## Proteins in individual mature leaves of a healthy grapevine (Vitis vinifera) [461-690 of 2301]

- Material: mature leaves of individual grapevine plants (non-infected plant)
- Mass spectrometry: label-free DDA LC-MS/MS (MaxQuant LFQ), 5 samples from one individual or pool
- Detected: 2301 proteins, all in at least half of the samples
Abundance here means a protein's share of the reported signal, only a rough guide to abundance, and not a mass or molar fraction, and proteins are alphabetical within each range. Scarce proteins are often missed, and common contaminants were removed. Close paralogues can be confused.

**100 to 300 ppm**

| gene | protein id | protein |
| --- | --- | --- |
| CHIT3 | P51614 | Acidic endochitinase |
| GSVIVT00034021001 | A5BUU4 | Small ribosomal subunit protein uS2 |
| PDC1 | Q9FVE1 | Pyruvate decarboxylase 1 |
| rpl2-A | Q0ZIX7 | Large ribosomal subunit protein uL2cz/uL2cy |
| TIP2 | Q0MX09 | Aquaporin TIP2 |
| VITISV_000603 | A5AWN5 | 40S ribosomal protein S7 |
| VITISV_007608 | A5BW76 | Adenosine kinase |
| VITISV_027797 | A5C314 | Lactoylglutathione lyase |
| VITISV_030551 | A5AWJ8 | NADP-dependent oxidoreductase domain-containing protein |
| VITISV_035026 | A5BRQ4 | Pathogen-related protein |
| VITISV_040459 | A5APT3 | Peptidyl-prolyl cis-trans isomerase |
| VITISV_041925 | A5AEX6 | Dienelactone hydrolase domain-containing protein |
| VIT_00s0324g00070 | F6I2A0 | Glycosyltransferase |
| VIT_00s0391g00020 | F6HJK9 | Haloacid dehalogenase-like hydrolase domain-containing protein |
| VIT_01s0127g00720 | D7TDF1 | Carbonic anhydrase |
| VIT_02s0025g00900 | F6HUQ8 | 6-phosphogluconate dehydrogenase, decarboxylating |
| VIT_02s0025g03600 | F6HUD1 | Glutathione peroxidase |
| VIT_03s0038g02000 | F6I124 | Amidase domain-containing protein |
| VIT_03s0038g03120 | F6I0W2 | Isopropylmalate dehydrogenase-like domain-containing protein |
| VIT_03s0063g00370 | F6HQA7 | Nitrite reductase 1 |
| VIT_03s0063g00610 | D7TPK4 | Enoyl reductase (ER) domain-containing protein |
| VIT_03s0063g02420 | A5BFL3 | Ras-related protein Rab7 |
| VIT_05s0051g00720 | D7TS82 | acetyl-CoA C-acyltransferase |
| VIT_05s0062g00890 | F6I490 | Uncharacterized protein |
| VIT_05s0124g00020 | F6I3Q7 | Isocitrate lyase |
| VIT_06s0004g00360 | F6GUN5 | Large ribosomal subunit protein uL4 C-terminal domain-containing protein |
| VIT_06s0004g00480 | F6GUN1 | Tubulin alpha chain |
| VIT_06s0004g06140 | F6GUU0 | Large ribosomal subunit protein uL4c |
| VIT_06s0004g08460 | D7SJF5 | CBS domain-containing protein |
| VIT_06s0009g02790 | D7T187 | dihydropyrimidinase |
| VIT_07s0031g01560 | D7SW56 | Uncharacterized protein |
| VIT_07s0031g02560 | D7SWF9 | RCC1-like domain-containing protein |
| VIT_07s0151g00090 | F6HWN2 | Enoyl reductase (ER) domain-containing protein |
| VIT_07s0151g01000 | D7TDX6 | Uncharacterized protein |
| VIT_08s0007g00920 | D7THJ0 | Tropinone reductase-like |
| VIT_08s0007g03390 | A5AR17 | Cell division protein FtsZ-like 2-1, chloroplastic |
| VIT_08s0007g06390 | F6HLJ7 | enoyl-[acyl-carrier-protein] reductase (NADH) |
| VIT_08s0007g07400 | F6HLB4 | Glutamate dehydrogenase |
| VIT_08s0007g07530 | F6HLA7 | NADPH-dependent aldehyde reductase-like protein, chloroplastic |
| VIT_08s0007g08290 | D7THY7 | Tr-type G domain-containing protein |
| VIT_08s0007g08370 | A5BIQ8 | Small ribosomal subunit protein uS5 |
| VIT_08s0032g00890 | D7U8Q0 | Fibronectin type III-like domain-containing protein |
| VIT_08s0056g01690 | F6HMP8 | Plastidal glycolate/glycerate translocator 1, chloroplastic |
| VIT_08s0105g00590 | D7SY30 | Chlorophyll synthase, chloroplastic |
| VIT_09s0002g01800 | D7TZW9 | Acetyltransferase component of pyruvate dehydrogenase complex |
| VIT_09s0002g04360 | D7U0I4 | Cyanobacterial aminoacyl-tRNA synthetase CAAD domain-containing protein |
| VIT_09s0002g04680 | F6HYG1 | Heat shock 70 kDa protein 14 |
| VIT_09s0002g08260 | D7TZA8 | CobW C-terminal domain-containing protein |
| VIT_10s0003g00990 | D7TJI9 | pyruvate decarboxylase |
| VIT_11s0016g05260 | D7TC09 | DUF3119 family protein |
| VIT_11s0065g00360 | F6H9P9 | Biotin carboxylase |
| VIT_11s0149g00040 | F6HCJ8 | adenylate kinase |
| VIT_12s0028g03130 | E0CTI4 | 26S proteasome non-ATPase regulatory subunit 2 homolog |
| VIT_12s0057g01200 | F6HHQ7 | Acetyl-CoA acetyltransferase, cytosolic 1 |
| VIT_12s0059g01810 | F6HIG7 | Photosystem II repair protein PSB27-H1, chloroplastic |
| VIT_13s0067g03800 | F6HC13 | Cytochrome c oxidase subunit 6b-1 |
| VIT_13s0067g03810 | F6HC12 | Cytochrome c oxidase subunit 6b-1 |
| VIT_13s0074g00770 | D7UBY5 | HMA domain-containing protein |
| VIT_13s0084g00160 | F6HVA4 | Uncharacterized protein |
| VIT_14s0060g00060 | D7UAC9 | RNA helicase |
| VIT_14s0066g00060 | F6HV86 | Protein SIEVE ELEMENT OCCLUSION B |
| VIT_14s0066g02550 | D7TX08 | Plasma membrane ATPase |
| VIT_15s0021g02230 | D7SLU3 | T-complex protein 1 subunit alpha |
| VIT_15s0048g02980 | D7U7Z9 | Uncharacterized protein |
| VIT_16s0098g01580 | F6H7B3 | Luminal-binding protein 5 |
| VIT_17s0000g05030 | F6GTE2 | UDP-arabinopyranose mutase |
| VIT_17s0000g09230 | F6GSH2 | Plant intracellular Ras-group-related LRR protein 9 |
| VIT_17s0000g10280 | D7SHA2 | Nucleoside diphosphate kinase |
| VIT_18s0001g01490 | A5ASV7 | Uncharacterized protein |
| VIT_18s0001g04980 | F6H0V3 | Uncharacterized protein |
| VIT_18s0001g07240 | A5AX75 | 14-3-3 domain-containing protein |
| VIT_18s0001g09890 | F6GZY2 | D-3-phosphoglycerate dehydrogenase |
| VIT_18s0001g13430 | F6GZQ1 | Coatomer subunit alpha |
| VIT_18s0001g15360 | E0CQM8 | PsbP C-terminal domain-containing protein |
| VIT_18s0072g00160 | F6GY60 | Peroxidase |
| VIT_19s0014g02480 | E0CSI1 | Probable bifunctional methylthioribulose-1-phosphate dehydratase/enolase-phosphatase E1 1 |
| VIT_19s0014g03330 | F6H278 | PPIase cyclophilin-type domain-containing protein |
| VIT_19s0177g00320 | F6H9B7 | Chloroplastic lipocalin |

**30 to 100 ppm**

| gene | accession | protein |
| --- | --- | --- |
| 40N03_150 | C5DB68 | Pyruvate kinase |
| ACO1 | Q84X67 | 1-aminocyclopropane-1-carboxylic acid oxidase 1 |
| cob2 | B6VJT7 | Cytochrome b |
| CYN | A5BJL8 | Cyanate hydratase |
| F6HLL9 | F6HLL9 | glucan endo-1,3-beta-D-glucosidase |
| Gr | D7TS92 | Glutathione reductase |
| ndhH | Q0ZIW2 | NAD(P)H-quinone oxidoreductase subunit H, chloroplastic |
| PFP-ALPHA | F6I6W5 | Pyrophosphate--fructose 6-phosphate 1-phosphotransferase subunit alpha |
| Q9S944 | Q9S944 | Vacuolar invertase 1, GIN1 |
| SDH1 | A0A168S2B8 | Shikimate dehydrogenase 1 |
| THI1-2 | F6H7K5 | Thiamine thiazole synthase 2, chloroplastic |
| VITISV_001355 | A5AEY4 | AAA+ ATPase domain-containing protein |
| VITISV_001979 | A5BTY4 | Alpha/beta hydrolase fold-3 domain-containing protein |
| VITISV_005451 | A5AG54 | glutathione transferase |
| VITISV_007438 | A5BYS9 | Proteasome subunit alpha type |
| VITISV_008621 | A5BWI0 | T-complex protein 1 subunit delta |
| VITISV_011364 | A5AFQ8 | 40S ribosomal protein S7 |
| VITISV_017581 | A5BA36 | Sucrose-phosphate synthase |
| VITISV_018906 | A5BWB0 | Glycine-rich protein 2 |
| VITISV_019712 | D7SVD4 | acetate--CoA ligase |
| VITISV_024946 | A5B8H7 | Calcium-transporting ATPase |
| VITISV_030148 | A5AJA7 | C2 domain-containing protein |
| VITISV_033628 | A5AHI1 | Fumarylacetoacetase |
| VITISV_033715 | A5AZX9 | Triosephosphate isomerase, cytosolic |
| VITISV_035368 | A5BUD1 | Ras-related protein RIC2 |
| VITISV_037862 | A5AFM3 | leucine--tRNA ligase |
| VITISV_040294 | A5AGJ5 | NADP-dependent oxidoreductase domain-containing protein |
| VITISV_044041 | A5BF85 | coproporphyrinogen oxidase |
| VIT_00s0199g00150 | D7SSS3 | Cyanobacterial aminoacyl-tRNA synthetase CAAD domain-containing protein |
| VIT_00s0225g00020 | A5BKX2 | Large ribosomal subunit protein uL15/eL18 domain-containing protein |
| VIT_00s0313g00080 | A5C8Q9 | Kinesin motor domain-containing protein |
| VIT_00s0415g00030 | F6HCT7 | Heat shock 70 kDa protein, mitochondrial |
| VIT_00s2086g00010 | F6I7R7 | Fe2OG dioxygenase domain-containing protein |
| VIT_01s0010g02900 | D7TAR8 | Proteasome subunit beta type |
| VIT_01s0011g00930 | D7T9S4 | Peptidylprolyl isomerase |
| VIT_01s0011g02280 | F6HF38 | Alanine--tRNA ligase |
| VIT_01s0011g03450 | F6HEX2 | Alpha-xylosidase 1 |
| VIT_01s0011g04350 | F6HFL6 | Fructose-bisphosphate aldolase |
| VIT_01s0026g00990 | F6HPJ1 | Pyruvate dehydrogenase E1 component subunit alpha |
| VIT_01s0150g00620 | D7TFN3 | Gut esterase 1 |
| VIT_02s0025g04250 | F6HUG3 | Thaumatin-like protein |
| VIT_02s0025g04310 | F6HUG9 | Thaumatin-like protein |
| VIT_02s0033g00870 | D7U3W2 | Bifunctional nitrilase/nitrile hydratase NIT4B |
| VIT_02s0087g00490 | F6HJ35 | Methanol O-anthraniloyltransferase |
| VIT_03s0017g01760 | F6HTM6 | Gamma aminobutyrate transaminase 3, chloroplastic |
| VIT_03s0038g03440 | D7U4W0 | Probable alanine--tRNA ligase, chloroplastic |
| VIT_03s0038g04210 | F6I0N8 | non-specific serine/threonine protein kinase |
| VIT_03s0063g01110 | F6HQF0 | Probable N-acetyl-gamma-glutamyl-phosphate reductase, chloroplastic |
| VIT_03s0063g02030 | F6HQJ5 | 4-hydroxy-3-methylbut-2-enyl diphosphate reductase |
| VIT_03s0063g02040 | D7TPX3 | ResB-like domain-containing protein |
| VIT_03s0063g02100 | D7TPX8 | Dolichyl-diphosphooligosaccharide--protein glycosyltransferase 48 kDa subunit |
| VIT_03s0088g01040 | F6HBK5 | Aminotransferase class I/classII large domain-containing protein |
| VIT_03s0180g00260 | D7UBZ3 | Enoyl reductase (ER) domain-containing protein |
| VIT_04s0008g01270 | D7STR5 | Hexosyltransferase |
| VIT_04s0008g02320 | A5AHP0 | Coatomer subunit beta |
| VIT_04s0008g03010 | F6H2W4 | aspartate--tRNA ligase |
| VIT_04s0008g05810 | D7SUX4 | NADP-dependent glyceraldehyde-3-phosphate dehydrogenase |
| VIT_04s0023g00740 | D7SPN1 | Thioredoxin domain-containing protein |
| VIT_04s0023g01300 | D7SPI5 | Xaa-Pro aminopeptidase |
| VIT_04s0023g01970 | D7SPC0 | Glucose-6-phosphate 1-epimerase |
| VIT_04s0023g03120 | Q71H73 | Histone H3.3 |
| VIT_04s0044g00560 | A5AEY1 | Histone H3 |
| VIT_04s0044g01750 | F6I0C1 | Thioredoxin reductase |
| VIT_04s0210g00180 | F6I277 | Isopropylmalate dehydrogenase-like domain-containing protein |
| VIT_05s0020g01170 | A5BM68 | TCTP domain-containing protein |
| VIT_05s0020g04590 | D7T777 | acylaminoacyl-peptidase |
| VIT_05s0077g00690 | F6H710 | Galactokinase |
| VIT_05s0094g00870 | F6HAX5 | Large ribosomal subunit protein uL18 C-terminal eukaryotes domain-containing protein |
| VIT_05s0094g01130 | D7T2K0 | Enoyl reductase (ER) domain-containing protein |
| VIT_05s0094g01390 | D7T2M4 | Outer envelope pore protein 37, chloroplastic |
| VIT_05s0094g01550 | A5BXT5 | Guanosine nucleotide diphosphate dissociation inhibitor |
| VIT_06s0004g01220 | D7SLD3 | Plastid lipid-associated protein/fibrillin conserved domain-containing protein |
| VIT_06s0004g02120 | F6GU44 | Dicarboxylate transporter 1, chloroplastic |
| VIT_06s0004g02330 | D7SL30 | assimilatory sulfite reductase (ferredoxin) |
| VIT_06s0004g04460 | F6GV27 | Membrane insertase YidC/Oxa/ALB C-terminal domain-containing protein |
| VIT_06s0061g00120 | A7PQW3 | Glucan endo-1,3-beta-glucosidase |
| VIT_07s0005g00390 | D7U288 | Beta-glucosidase 11 |
| VIT_07s0005g00840 | F6HZ71 | Ribosomal protein L19 |
| VIT_07s0005g00880 | D7U2D2 | fumarate hydratase |
| VIT_07s0005g01330 | D7U2H1 | small monomeric GTPase |
| VIT_07s0005g01460 | D7U2I4 | Probable glutamyl endopeptidase, chloroplastic |
| VIT_07s0031g00920 | D7SVZ9 | Uncharacterized protein |
| VIT_07s0031g01150 | D7SW18 | Peptidylprolyl isomerase |
| VIT_07s0031g02690 | F6H4F2 | demethylphylloquinone reductase |
| VIT_07s0129g00310 | D7TT87 | Formamidase |
| VIT_08s0007g01630 | F6HKY1 | Tubulin beta chain |
| VIT_08s0007g03610 | D7TJ46 | monodehydroascorbate reductase (NADH) |
| VIT_08s0007g03750 | D7TJ35 | 1,4-alpha-glucan branching enzyme |
| VIT_08s0007g07180 | F6HLF0 | Eukaryotic translation initiation factor 3 subunit C |
| VIT_08s0007g07460 | D7TI60 | CCT-theta |
| VIT_08s0007g09010 | D7THS4 | S-formylglutathione hydrolase |
| VIT_08s0040g00320 | F6HQS7 | non-reducing end alpha-L-arabinofuranosidase |
| VIT_08s0040g03300 | A5BE97 | Histone H2A |
| VIT_09s0002g05950 | D7U0V9 | Cytochrome c domain-containing protein |
| VIT_09s0018g00290 | D7T3T8 | Photosynthetic NDH subunit of subcomplex B 1, chloroplastic |
| VIT_10s0003g03090 | F6HMJ1 | NAD(P)-binding domain-containing protein |
| VIT_10s0003g03150 | A5AX91 | 60S ribosomal protein L18a |
| VIT_10s0042g00070 | A5BSR0 | Proteasome subunit alpha type |
| VIT_10s0042g00200 | F6HIN7 | Thioredoxin domain-containing protein |
| VIT_10s0042g00950 | D7TEX3 | Succinate--CoA ligase |
| VIT_10s0116g00560 | D7T5P6 | Tyrosinase copper-binding domain-containing protein |
| VIT_10s0116g01660 | F6H7L5 | Lactoylglutathione lyase |
| VIT_10s0597g00030 | F6HRW7 | Thioredoxin domain-containing protein |
| VIT_11s0016g02680 | F6HGX0 | asparagine--tRNA ligase |
| VIT_11s0016g04290 | F6HH42 | 3-hydroxyisobutyryl-CoA hydrolase |
| VIT_11s0016g05570 | D7TC38 | Maintenance of Photosystem II under High light 2 C-terminal domain-containing protein |
| VIT_12s0028g02000 | F6H507 | Phospholipase A1 |
| VIT_12s0059g00270 | D7TE52 | NADPH-protochlorophyllide oxidoreductase |
| VIT_13s0019g04370 | D7TM87 | phosphoglucomutase (alpha-D-glucose-1,6-bisphosphate-dependent) |
| VIT_13s0047g01160 | D7TF52 | 60S ribosomal protein L13 |
| VIT_13s0067g00390 | D7T4S2 | Peptidase M50 domain-containing protein |
| VIT_13s0158g00140 | F6HHX2 | Sec16 Sec23-binding domain-containing protein |
| VIT_14s0006g01990 | F6HSM8 | W2 domain-containing protein |
| VIT_14s0006g03230 | A5C3B4 | 14-3-3 protein 4 |
| VIT_14s0060g00550 | D7UA89 | ATP citrate synthase |
| VIT_14s0060g01930 | A5BIA1 | Large ribosomal subunit protein uL15/eL18 domain-containing protein |
| VIT_14s0060g02160 | D7U9V6 | ATP-dependent Clp protease proteolytic subunit |
| VIT_14s0066g00950 | F6HUY0 | Isocitrate dehydrogenase |
| VIT_14s0081g00440 | D7TXC7 | K Homology domain-containing protein |
| VIT_14s0108g01500 | F6H5M5 | Clp R domain-containing protein |
| VIT_15s0021g00920 | D7SM33 | ATP synthase subunit delta', mitochondrial |
| VIT_15s0046g01760 | D7UCH9 | Reticulon-like protein |
| VIT_16s0022g01460 | A5AJ83 | Small ribosomal subunit protein uS10 domain-containing protein |
| VIT_16s0039g00690 | F6HE87 | G-patch domain-containing protein |
| VIT_16s0050g00750 | F6H6K5 | Short-chain dehydrogenase TIC 32, chloroplastic |
| VIT_16s0050g00850 | F6H6J3 | C2 domain-containing protein |
| VIT_16s0050g01510 | E0CUS4 | Protein SGT1-like B |
| VIT_16s0098g01200 | E0CVA1 | Probable 6-phosphogluconolactonase |
| VIT_16s0098g01630 | E0CV68 | Importin N-terminal domain-containing protein |
| VIT_16s0100g00350 | D7TMX7 | ABC transporter B family member 28 |
| VIT_17s0000g03870 | D7SIX7 | Phosphatase PP2A regulatory subunit A/Splicing factor 3B subunit 1-like HEAT repeat domain-containing protein |
| VIT_17s0000g05350 | A5C7N5 | Cupin type-1 domain-containing protein |
| VIT_17s0000g07330 | F6GSZ1 | RRM domain-containing protein |
| VIT_17s0000g08390 | D7SHS1 | 1-deoxy-D-xylulose-5-phosphate reductoisomerase |
| VIT_17s0000g09840 | F6GTM7 | Adenosylhomocysteinase |
| VIT_18s0001g00060 | E0CQR2 | 1,4-alpha-glucan branching enzyme |
| VIT_18s0001g00360 | F6H0C4 | Phosphoprotein ECPP44 |
| VIT_18s0001g00480 | F6H0C8 | CCT-beta |
| VIT_18s0001g05720 | E0CRL1 | 14-3-3 domain-containing protein |
| VIT_18s0001g06330 | F6H0X3 | 14-3-3-like protein |
| VIT_18s0001g10780 | A5B894 | Succinate dehydrogenase subunit 5, mitochondrial |
| VIT_18s0001g11470 | F6H1F7 | Cytochrome P450 82A3 |
| VIT_18s0001g12000 | F6H042 | Geranylgeranyl pyrophosphate synthase, chloroplastic |
| VIT_18s0001g12290 | E0CQ31 | Outer envelope pore protein 24, chloroplastic |
| VIT_18s0001g12760 | F6H059 | Proteasome subunit alpha type |
| VIT_18s0001g14010 | E0CPM3 | sulfate adenylyltransferase |
| VIT_18s0122g00630 | D7UDF6 | NAD-dependent epimerase/dehydratase domain-containing protein |
| VIT_18s0122g00830 | F6I6V1 | C2 NT-type domain-containing protein |
| VIT_19s0014g02840 | E0CSL3 | 3-deoxy-manno-octulosonate cytidylyltransferase |
| VIT_19s0027g00130 | F6H4W1 | Translation initiation factor IF-2, chloroplastic |
| VIT_19s0085g01030 | F6H9S5 | Metacaspase-5 |
| VvChi4A | O24530 | Class IV endochitinase |